## Homo sapiens NUDT13 NAD(P)H pyrophosphatase NUDT13, mitochondrial

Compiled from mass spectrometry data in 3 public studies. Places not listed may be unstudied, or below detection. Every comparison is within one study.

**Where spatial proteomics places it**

• mitochondrion | NCI-H1975 cells

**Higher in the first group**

• human PANC-1 pancreatic cancer cells | RMC-7977 (168 h) vs DMSO | 1.5x (n=3)

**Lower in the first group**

• human A375 melanoma cells | vemurafenib (24 h) vs untreated | 1.8x (n=3)